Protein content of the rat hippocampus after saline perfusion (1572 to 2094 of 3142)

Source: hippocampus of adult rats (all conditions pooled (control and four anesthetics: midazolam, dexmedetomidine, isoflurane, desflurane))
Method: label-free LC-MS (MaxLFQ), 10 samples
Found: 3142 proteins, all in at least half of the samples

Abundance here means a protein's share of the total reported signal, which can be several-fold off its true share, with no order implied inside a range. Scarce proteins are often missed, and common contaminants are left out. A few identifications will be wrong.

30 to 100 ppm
A0A0G2JZD1
Abcb8 – Mitochondrial potassium channel ATP-binding subunit
Abhd11 – sn-1-specific diacylglycerol lipase ABHD11
Abhd14b – Putative protein-lysine deacylase ABHD14B
Abhd16a – Phosphatidylserine lipase ABHD16A
Abracl
Acot2/Acot1 – Acyl-coenzyme A thioesterase 2, mitochondrial
Acp6 – Acid phosphatase 6, lysophosphatidic
Acsl3 – Fatty acid CoA ligase Acsl3
Acss1 – Acetyl-coenzyme A synthetase
Actr3b – Actin related protein 3B
Acyp1 – Acylphosphatase
Adcyap1r1 – Pituitary adenylate cyclase-activating polypeptide type I receptor
Adissp – Adipose-secreted signaling protein
Adpgk – ADP-dependent glucokinase
Adprh – ADP-ribosylhydrolase ARH1
Afdn – Afadin
Agpat4 – 1-acyl-sn-glycerol-3-phosphate acyltransferase delta
Aifm3 – Apoptosis-inducing factor 3
Aimp1 – Aminoacyl tRNA synthetase complex-interacting multifunctional protein 1
Aip – AH receptor-interacting protein
Ak3 – GTP:AMP phosphotransferase AK3, mitochondrial
Ak5 – Adenylate kinase isoenzyme 5
Alad – Delta-aminolevulinic acid dehydratase
Aldh18a1
Alyref – Aly/REF export factor
Anxa11 – Annexin
Api5 – Apoptosis inhibitor 5
Arcn1 – Coatomer subunit delta
Arf6 – ADP-ribosylation factor 6
Arl6ip1 – ADP-ribosylation factor like GTPase 6 interacting protein 1
Arl8b – ADP-ribosylation factor-like protein 8B
Armc1 – Armadillo repeat-containing protein 1
Armc10 – Armadillo repeat-containing protein 10
Armt1 – Damage-control phosphatase ARMT1
Arsb – Arylsulfatase B
Asap1 – Arf-GAP with SH3 domain, ANK repeat and PH domain-containing protein 1
Atcay – Caytaxin
Atp6ap1 – V-type proton ATPase subunit S1
Atp6v1g1 – V-type proton ATPase subunit G
Bag6 – Large proline-rich protein BAG6
Becn1 – Beclin-1
Bphl – Biphenyl hydrolase-like (Serine hydrolase)
Brsk2 – Serine/threonine-protein kinase BRSK2
Btbd17 – BTB domain containing 17
Bzw1 – eIF5-mimic protein 2
Cacna2d3 – Voltage-dependent calcium channel subunit alpha-2/delta-3
Calu – Calumenin
Caprin1 – Caprin-1
Cat – Catalase
Cavin1 – Caveolae-associated protein 1
Cbx3 – Chromobox 3
Cdc42bpb – Serine/threonine-protein kinase MRCK beta
Cdipt – CDP-diacylglycerol--inositol 3-phosphatidyltransferase
Cdk18 – Cyclin-dependent kinase 18
Cetn2 – Centrin 2
Chp1 – Calcineurin B homologous protein 1
Ciapin1 – Anamorsin
Cit – Citron rho-interacting kinase
Clasp1 – Cytoplasmic linker associated protein 1
Cmas – N-acylneuraminate cytidylyltransferase
Cmpk2 – UMP-CMP kinase 2, mitochondrial
Cmtm5 – CKLF-like MARVEL transmembrane domain containing 5
Coasy – Bifunctional coenzyme A synthase
Copb2 – Coatomer subunit beta'
Cops7a – COP9 signalosome subunit 7A
Cops8 – COP9 signalosome complex subunit 8
Cpne5 – Copine-5
Cracdl – CRACD like
Crat – Carnitine O-acetyltransferase
Crkl – Crk-like protein
Csde1 – Cold shock domain-containing protein E1
Cspg5 – Chondroitin sulfate proteoglycan 5
Ctnnd1 – Catenin delta 1
Cyb5a – Cytochrome b5
Cygb – Cytoglobin
Dag1 – Dystroglycan 1
Dclk2 – Serine/threonine-protein kinase DCLK2
Ddc – Aromatic-L-amino-acid decarboxylase
Ddx17 – RNA helicase
Dgkb – Diacylglycerol kinase beta
Dhrs7 – Dehydrogenase/reductase 7
Dip2a – Disco-interacting protein 2 homolog A
Diras1 – DIRAS family GTPase 1
Dnajb2 – LOC689593 protein
Dtna – Dystrobrevin
Dynlt3 – Dynein light chain Tctex-type 3
Echdc1 – Ethylmalonyl-CoA decarboxylase
Eif2s2
Eif3c – Eukaryotic translation initiation factor 3 subunit C
Elavl1 – ELAV-like protein 1
Epha4 – Receptor protein-tyrosine kinase
Epn2 – Epsin 2
Erh – Enhancer of rudimentary homolog
Eri3 – ERI1 exoribonuclease family member 3
Erlin2 – Erlin-2
Exoc4 – Exocyst complex component 4
Exog – Nuclease EXOG, mitochondrial
Fam136a – Protein FAM136A
Farsb – Phenylalanine--tRNA ligase beta subunit
Fech – Ferrochelatase
Fgf12 – Fibroblast growth factor 12
Fhit – Bis(5'-adenosyl)-triphosphatase
Fkbp8 – Peptidyl-prolyl cis-trans isomerase FKBP8
Flot1 – Flotillin-1
Fn3krp – protein-ribulosamine 3-kinase
Fubp1 – Far upstream element-binding protein 1
Gabbr1 – Gamma-aminobutyric acid type B receptor subunit 1
Gbe1 – 1,4-alpha-glucan branching enzyme
Gcdh – Glutaryl-CoA dehydrogenase, mitochondrial
Gdpd1 – Lysophospholipase D GDPD1
Gjc3 – Gap junction protein
Glg1 – Golgi apparatus protein 1
Glrx – Glutaredoxin-1
Gng13 – G protein subunit gamma 13
Gprc5b – G protein-coupled receptor, class C, group 5, member B
Gria1 – Glutamate receptor 1
Gria3 – Glutamate receptor 3
Grpel1 – GrpE protein homolog 1, mitochondrial
Gstk1 – Glutathione S-transferase kappa 1
Guk1 – Guanylate kinase
Hap1 – Huntingtin-associated protein 1
Hdac11 – Histone deacetylase 11
Hint3 – Adenosine 5'-monophosphoramidase HINT3
Hip1r – Huntingtin interacting protein 1 related
Hmgcs1 – Hydroxymethylglutaryl-CoA synthase, cytoplasmic
Hnrnpf – Heterogeneous nuclear ribonucleoprotein F
Hsdl1 – Inactive hydroxysteroid dehydrogenase-like protein 1
Htra2 – Serine protease HTRA2, mitochondrial
Hycc2 – Family with sequence similarity 126, member B
Ilf3 – Interleukin enhancer-binding factor 3
Ipo9 – Importin 9
Ist1 – IST1 homolog
Itga6 – Integrin subunit alpha 6
Itgav – Integrin subunit alpha V
Itpka – Inositol-trisphosphate 3-kinase A
Kcna1 – Potassium voltage-gated channel subfamily A member 1
Kcnj10 – ATP-sensitive inward rectifier potassium channel 10
Kpna1 – Importin subunit alpha-5
Kpna3 – Importin subunit alpha
Ktn1 – Kinectin 1
LOC102554591
Lrrc57 – Leucine-rich repeat-containing protein 57
Lrrc59 – Leucine-rich repeat-containing protein 59
Lrrc8a – Volume-regulated anion channel subunit LRRC8A
Lynx1 – Ly-6/neurotoxin-like protein 1
Map1s – Microtubule-associated protein 1S
Map7d1 – MAP7 domain containing 1
Map7d2 – MAP7 domain-containing protein 2
Mapk9 – Mitogen-activated protein kinase 9
Mccc1 – Methylcrotonoyl-CoA carboxylase subunit alpha, mitochondrial
Mccc2 – Methylcrotonoyl-CoA carboxylase beta chain, mitochondrial
Mcts1 – Malignant T-cell-amplified sequence 1
Mecp2 – Methyl-CpG-binding protein 2
Mink1 – non-specific serine/threonine protein kinase
Mlc1 – Modulator of VRAC current 1
Mlec – Malectin
Mob4 – MOB-like protein phocein
Mobp – Myelin-associated oligodendrocyte basic protein
Mpc1 – Mitochondrial pyruvate carrier 1
Mras – Ras-related protein M-Ras
Mt-atp6 – ATP synthase F(0) complex subunit a
Mtor – Serine/threonine-protein kinase mTOR
Mtx3
Nae1
Nedd4 – E3 ubiquitin-protein ligase NEDD4
Nedd8 – Ubiquitin-like protein NEDD8
Nipsnap3b – Nipsnap homolog 3A (C. elegans)
Nisch – Nischarin
Nlgn2 – Neuroligin-2
Nln – Neurolysin, mitochondrial
Nmral1 – NmrA-like family domain-containing protein 1
Nmt1 – Glycylpeptide N-tetradecanoyltransferase 1
Nol3 – Nucleolar protein 3
Nop56 – Nucleolar protein 56
Nova1 – RNA-binding protein Nova-1
Nt5c2 – Cytosolic purine 5'-nucleotidase
Ntrk2 – BDNF/NT-3 growth factors receptor
Numbl – Numb-like protein
Ociad2 – OCIA domain containing 2
Olfm1 – Noelin
Osbp – Oxysterol-binding protein
Pcyt2 – Ethanolamine-phosphate cytidylyltransferase
Pdap1 – 28 kDa heat- and acid-stable phosphoprotein
Pdcd10 – Programmed cell death protein 10
Pdcd6 – Programmed cell death protein 6
Pde1a – Phosphodiesterase
Pdia4 – Protein disulfide-isomerase A4
Pef1 – Peflin
Pfdn1 – Prefoldin subunit 1
Pfdn2 – Prefoldin subunit 2
Pgp – Glycerol-3-phosphate phosphatase
Pgrmc2 – Membrane-associated progesterone receptor component 2
Plaa – Phospholipase A-2-activating protein
Pld3 – 5'-3' exonuclease PLD3
Pls1 – Plastin 1
Plxna1
Plxnb1 – Plexin-B1
Pmpca – Mitochondrial-processing peptidase subunit alpha
Ppp1r12a – Protein phosphatase 1 regulatory subunit 12A
Prkar1b – cAMP-dependent protein kinase type I-beta regulatory subunit
Prodh – Proline dehydrogenase
Prpf19 – Pre-mRNA-processing factor 19
Prpf8 – Pre-mRNA-processing-splicing factor 8
Prrt3 – Proline-rich transmembrane protein 3
Psmd14
Psmd5 – 26S proteasome non-ATPase regulatory subunit 5
Psmd8 – 26S proteasome non-ATPase regulatory subunit 8
Psmd9 – 26S proteasome non-ATPase regulatory subunit 9
Pspc1 – Paraspeckle component 1
Pycr3 – Pyrroline-5-carboxylate reductase 3
Q5U2Q3 – Ester hydrolase C11orf54 homolog
Qki – KH domain-containing RNA-binding protein QKI
Rab3gap1 – Rab3 GTPase-activating protein catalytic subunit
Rap1gap2 – RAP1 GTPase activating protein 2
Rasgrf1 – Ras-specific guanine nucleotide-releasing factor 1
Rbbp4 – RB binding protein 4, chromatin remodeling factor like 1
Reep2 – Receptor expression-enhancing protein
Rgs6 – Regulator of G-protein signaling 6
Rlbp1 – Retinaldehyde-binding protein 1
Rpl13a – Large ribosomal subunit protein uL13
Rpl18a – Large ribosomal subunit protein eL20
Rpl26 – Large ribosomal subunit protein uL24
Rpl27a – Large ribosomal subunit protein uL15
Rpl31 – Large ribosomal subunit protein eL31
Rpl32 – Large ribosomal subunit protein eL32
Rpl34 – Large ribosomal subunit protein eL34
Rpl36 – Large ribosomal subunit protein eL36
Rps10 – Small ribosomal subunit protein eS10
Rps21 – Small ribosomal subunit protein eS21
Rps23 – Small ribosomal subunit protein uS12
Rps24 – Small ribosomal subunit protein eS24
Rps27/Rps27l – Small ribosomal subunit protein eS27
Rps28 – Small ribosomal subunit protein eS28
Rras2 – RAS related 2
Scarb2 – Lysosome membrane protein 2
Sec24c – SEC24 homolog C, COPII coat complex component
Selenbp1 – Methanethiol oxidase
Sema7a – Semaphorin-7A
Sgtb – Small glutamine-rich tetratricopeptide repeat-containing protein beta
Sh3kbp1 – SH3 domain-containing kinase-binding protein 1
Shank1 – SH3 and multiple ankyrin repeat domains protein 1
Shank2 – SH3 and multiple ankyrin repeat domains protein 2
Slc15a2 – Solute carrier family 15 member 2
Slc25a20 – Mitochondrial carnitine/acylcarnitine carrier protein
Slc25a25 – Mitochondrial adenyl nucleotide antiporter SLC25A25
Slc25a46 – Mitochondrial outer membrane protein SLC25A46
Slc30a3 – Probable proton-coupled zinc antiporter SLC30A3
Slc6a7 – Sodium-dependent proline transporter
Slc7a14 – Solute carrier family 7, member 14
Slk – non-specific serine/threonine protein kinase
Smap1 – Small ArfGAP 1
Smdt1
Snrpd2 – Small nuclear ribonucleoprotein Sm D2
Sorbs1 – Sorbin and SH3 domain containing 1
Sorbs2 – Sorbin and SH3 domain-containing protein 2
Sord – Sorbitol dehydrogenase
Sort1 – Sortilin
Spr – Sepiapterin reductase
Src – Proto-oncogene tyrosine-protein kinase Src
Srp72 – Signal recognition particle subunit SRP72
Srr – Serine racemase
Srsf2 – Serine/arginine-rich splicing factor 2
Ssb – Lupus La protein homolog
Stk24 – Serine/threonine-protein kinase 24
Stx7 – Syntaxin-7
Stxbp3 – Syntaxin binding protein 3
Stxbp5l – Syntaxin binding protein 5L
Stxbp6 – Syntaxin-binding protein 6
Sumo2 – Small ubiquitin-related modifier 2
Svip – Small VCP/p97-interacting protein
Syt12 – Synaptotagmin-12
Syt7 – Synaptotagmin-7
Tagln2 – Transgelin-2
Tbc1d24 – TBC1 domain family member 24
Tcp11l1 – T-complex 11 like 1
Them4 – Acyl-coenzyme A thioesterase THEM4
Thtpa – Thiamine-triphosphatase
Timm44 – Mitochondrial import inner membrane translocase subunit TIM44
Timm50 – Mitochondrial import inner membrane translocase subunit TIM50
Tmed2 – Transmembrane emp24 domain-containing protein 2
Tmem11 – Transmembrane protein 11, mitochondrial
Tmem30a – Cell cycle control protein 50A
Tmem33 – Transmembrane protein 33
Tmem65
Tmx2 – Thioredoxin-related transmembrane protein 2
Tnrc18 – Trinucleotide repeat containing 18
Tom1 – Target of myb1 homolog (Chicken)
Tspan2 – Tetraspanin-2
Ttll12 – Tubulin tyrosine ligase like 12
Twf1 – Twinfilin-1
Txnrd2 – Thioredoxin reductase 2, mitochondrial
Uba2 – SUMO-activating enzyme subunit 2
Uba3 – NEDD8-activating enzyme E1 catalytic subunit
Ube2v2 – Ubiquitin-conjugating enzyme E2 variant 2
Ufm1 – Ubiquitin-fold modifier 1
Upf1 – Regulator of nonsense transcripts 1
Vps26a – Vacuolar protein sorting-associated protein 26A
Vps28 – Vacuolar protein sorting-associated protein 28 homolog
Vps50 – Syndetin
Vps51 – Vacuolar protein sorting-associated protein 51 homolog
Wasl – Actin nucleation-promoting factor WASL

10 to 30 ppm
A0A1B0GWY3
Abcb1a – P-type phospholipid transporter
Abcd3 – ATP-binding cassette sub-family D member 3
Abce1 – ATP binding cassette subfamily E member 1
Abhd3 – Phospholipase ABHD3
Abi2 – Abl-interactor 2
Ablim1 – Actin-binding LIM protein 1
Acaca – Acetyl-CoA carboxylase 1
Acan – Aggrecan core protein
Adgrl3 – Adhesion G protein-coupled receptor L3
Adprs – ADP-ribosylhydrolase ARH3
Agfg1 – Arf-GAP domain and FG repeat-containing protein 1
Ahi1 – Jouberin
Akap2 – A-kinase anchor protein 2
Aplp1 – Amyloid beta precursor like protein 1
Apmap – Adipocyte plasma membrane-associated protein
Arf4 – ADP-ribosylation factor 4
Arhgap35 – Rho GTPase-activating protein 35
Atg3 – Ubiquitin-like-conjugating enzyme ATG3
Bckdhb – 2-oxoisovalerate dehydrogenase subunit beta, mitochondrial
Cacna1e – Voltage-dependent R-type calcium channel subunit alpha-1E
Camkk2 – Calcium/calmodulin-dependent protein kinase kinase 2
Camsap2 – Calmodulin-regulated spectrin-associated protein 2
Carhsp1 – Calcium-regulated heat stable protein 1
Carmil2 – Capping protein regulator and myosin 1 linker 2
Cd151 – CD151 antigen
Cdv3 – Protein CDV3 homolog
Celf2 – CUGBP Elav-like family member 2
Chmp6 – Charged multivesicular body protein 6
Cisd3 – CDGSH iron sulfur domain 3
Clec2l – C-type lectin domain family 2 member L
Clint1 – Enthoprotin
Clpp – ATP-dependent Clp protease proteolytic subunit
Cmbl – Carboxymethylenebutenolidase homolog
Cnksr2 – Connector enhancer of kinase suppressor of ras 2
Cnpy2 – Canopy FGF signaling regulator 2
Cntfr – Ciliary neurotrophic factor receptor subunit alpha
Copg2 – Coatomer subunit gamma-2
Coro7 – Coronin-7
Cpne1 – Copine-1
Cpq – Carboxypeptidase Q
Crtc1 – CREB-regulated transcription coactivator 1
Cryl1 – Lambda-crystallin homolog
Cryz – Quinone oxidoreductase
Cttnbp2 – Cortactin-binding protein 2
Cyb5b – Cytochrome b5 type B
Cyth2 – Cytohesin-2
Czib – CXXC motif containing zinc binding protein
Dazap1 – DAZ-associated protein 1
Dctn6
Ddx19a
Dlgap3 – Disks large-associated protein 3
Dnaja4 – DnaJ (Hsp40) homolog, subfamily A, member 4
Eif1 – Eukaryotic translation initiation factor 1
Eif3e – Eukaryotic translation initiation factor 3 subunit E
Eif3f – Eukaryotic translation initiation factor 3 subunit F
Eif3g – Eukaryotic translation initiation factor 3 subunit G
Eif3l – Eukaryotic translation initiation factor 3 subunit L
Eif4e – Eukaryotic translation initiation factor 4E
Eif4g2
Elp3 – Elongator complex protein 3
Emb – Embigin
Emc1 – ER membrane protein complex subunit 1
Enah – Protein enabled homolog
Ephx1 – Epoxide hydrolase 1
Eps15 – Epidermal growth factor receptor pathway substrate 15
Ergic1 – Endoplasmic reticulum-Golgi intermediate compartment protein
Ero1a – ERO1-like protein alpha
Etf1 – Eukaryotic peptide chain release factor subunit 1
Exoc1 – Exocyst complex component 1
Exoc2 – Exocyst complex component 2
Exoc5 – Exocyst complex component 5
Farsa – Phenylalanine--tRNA ligase alpha subunit
Fdps – Farnesyl pyrophosphate synthase
Fdxr – NADPH:adrenodoxin oxidoreductase, mitochondrial
Fhl1 – Four and a half LIM domains protein 1
Fxn – Frataxin, mitochondrial
Galk1 – Galactokinase
Gfus – GDP-L-fucose synthase
Gga3 – ADP-ribosylation factor-binding protein GGA3
Gjb6 – Gap junction protein
Gk – Glycerol kinase
Glrx5 – Glutaredoxin-related protein 5, mitochondrial
Gmppb
Gng5 – Guanine nucleotide-binding protein G(I)/G(S)/G(O) subunit gamma-5
Gnl1 – Guanine nucleotide-binding protein-like 1
Gorasp2 – Golgi reassembly-stacking protein 2
Grk2 – G protein-coupled receptor kinase
Gsta6 – Glutathione S-transferase A6
Gyg1 – Glycogenin-1
H1-5 – Histone H1.5
Hspa2 – Heat shock-related 70 kDa protein 2
Hydin – Hydin, axonemal central pair apparatus protein
Ildr2 – Immunoglobulin-like domain containing receptor 2
Inpp1
Isca2 – Iron-sulfur cluster assembly 2
Iscu – Iron-sulfur cluster assembly enzyme ISCU
Itgb1 – Integrin beta-1
Kcnd2 – A-type voltage-gated potassium channel KCND2
Kcnip4 – Kv channel-interacting protein 4
Khdrbs1 – KH domain-containing, RNA-binding, signal transduction-associated protein 1
Lamp1 – Lysosome-associated membrane glycoprotein 1
Lamtor1 – Ragulator complex protein LAMTOR1
Lcp1 – Lymphocyte cytosolic protein 1
Lman2 – Lman2 protein
Lrpap1 – Alpha-2-macroglobulin receptor-associated protein
Lrrc47 – Leucine rich repeat containing 47
M6pr – Cation-dependent mannose-6-phosphate receptor
Macrod1 – ADP-ribose glycohydrolase MACROD1
Manf – Mesencephalic astrocyte-derived neurotrophic factor
Map6d1
Mark1 – Serine/threonine-protein kinase MARK1
Mcee – Methylmalonyl CoA epimerase
Mdp1 – Magnesium-dependent phosphatase 1
Mlf2 – Myeloid leukemia factor 2
Mpp3 – MAGUK p55 subfamily member 3
Mrpl12 – Large ribosomal subunit protein bL12m
Mtfr1l – Mitochondrial fission regulator 1-like
Mtmr1 – phosphatidylinositol-3,5-bisphosphate 3-phosphatase
Mtx1 – Metaxin-1
Myh11 – Myosin-11
Naa15 – N(alpha)-acetyltransferase 15, NatA auxiliary subunit
Necab1 – N-terminal EF-hand calcium-binding protein 1
Nomo1 – Nodal modulator 1
Oxsm – 3-oxoacyl-[acyl-carrier-protein] synthase, mitochondrial
Pacs2 – Phosphofurin acidic cluster sorting protein 2
Paip1 – Polyadenylate-binding protein-interacting protein 1
Pam – Peptidylglycine alpha-amidating monooxygenase
Pcp4l1 – Pcp4l1 protein
Pdpk1 – 3-phosphoinositide-dependent protein kinase 1
Penk – Proenkephalin-A
Pithd1
Pnpla8 – Calcium-independent phospholipase A2-gamma
Pnpt1 – Polyribonucleotide nucleotidyltransferase 1, mitochondrial
Pon2 – Serum paraoxonase/arylesterase 2
Ppfia2 – PTPRF interacting protein alpha 2
Ppp1cc – Serine/threonine-protein phosphatase PP1-gamma catalytic subunit
Ppp1r14a – Protein phosphatase 1 regulatory subunit 14A
Ppp1r1a – Protein phosphatase 1 regulatory subunit 1A
Prkra – Interferon-inducible double-stranded RNA-dependent protein kinase activator A
Prmt1 – Protein arginine N-methyltransferase 1
Prune1 – Exopolyphosphatase PRUNE1
Psme2 – Proteasome activator complex subunit 2
Psph – Phosphoserine phosphatase
Ptbp2 – Polypyrimidine tract-binding protein 2
Ptges2 – Prostaglandin E synthase 2
Ptpn23 – Tyrosine-protein phosphatase non-receptor type 23
Ptprn – Receptor-type tyrosine-protein phosphatase-like N
Qars1 – Glutamine--tRNA ligase
Rab39a – small monomeric GTPase
Rab8a – Ras-related protein Rab-8A
Rab8b – Ras-related protein Rab-8B
Rab9b – small monomeric GTPase
Ralb – Ras-related protein Ral-B
Rapgef4 – Rap guanine nucleotide exchange factor 4
Rasa1 – Ras GTPase-activating protein 1
Rbbp9 – Serine hydrolase RBBP9
Rbm14 – RNA-binding protein 14
Rheb – GTP-binding protein Rheb
Rpl30 – Large ribosomal subunit protein eL30
Rpl35 – Large ribosomal subunit protein uL29
Rps15 – Small ribosomal subunit protein uS19
Rps26 – Small ribosomal subunit protein eS26
Rraga/RragB – Ras-related GTP-binding protein A
Ruvbl2 – RuvB-like helicase
S100a6 – Protein S100-A6
Sae1 – SUMO-activating enzyme subunit 1
Safb – Scaffold attachment factor B1
Scamp3 – Secretory carrier-associated membrane protein
Scrn3 – Secernin 3
Serpinb6
Setd7 – Histone-lysine N-methyltransferase SETD7
Sf3b3 – Splicing factor 3B subunit 3
Sgsm1 – Small G protein signaling modulator 1
Sh3glb1 – Endophilin-B1
Shroom2 – Protein Shroom2
Slc30a9
Slc38a3 – Sodium-coupled neutral amino acid transporter 3
Slc7a5 – Large neutral amino acids transporter small subunit 1
Smap2 – Smap2 protein
Sms – Spermine synthase
Snta1 – Alpha-1-syntrophin
Snx6 – Sorting nexin
Sparc – SPARC
Srm – Spermidine synthase
Srrm1 – Serine/arginine repetitive matrix protein 1
Srrm2 – Serine/arginine repetitive matrix 2
Strn3 – Striatin-3
Strn4 – Striatin 4
Stx6 – Syntaxin-6
Tanc2 – Protein TANC2
Tbc1d17
Tbca – Tubulin-specific chaperone A
Tecpr1 – Tectonin beta-propeller repeat-containing protein 1
Tfam – Transcription factor A, mitochondrial
Tial1 – Nucleolysin TIAR
Timm22 – Mitochondrial import inner membrane translocase subunit Tim22
Tmem163 – Transmembrane protein 163
Tmx4 – Thioredoxin-related transmembrane protein 4
Tnpo3 – Transportin 3
Tpd52l1 – TPD52 like 1
Tpp1 – Tripeptidyl-peptidase 1
Tra2b – Transformer-2 protein homolog beta
Trim46 – Tripartite motif-containing protein 46
Tsc22d1 – TSC22 domain family protein 1
Ttc7b – Tetratricopeptide repeat domain 7B
Tuba8 – Tubulin alpha-8 chain
Txn2 – Thioredoxin, mitochondrial
Txndc17 – Thioredoxin domain-containing protein 17
U2af2 – Splicing factor U2AF subunit
Ubap2l
Ube2i – SUMO-conjugating enzyme UBC9
Ubxn1 – UBX domain-containing protein 1
Vac14 – Protein VAC14 homolog
Vps52 – Vacuolar protein sorting-associated protein 52 homolog
Vps53 – Vacuolar protein sorting-associated protein 53 homolog
Wasf3 – Wiskott-Aldrich syndrome protein family member
Wdr13 – WD repeat domain 13
Wdr44 – WD repeat-containing protein 44
Wdr48 – WD repeat-containing protein 48
Zc2hc1a – Zinc finger C2HC domain-containing protein 1A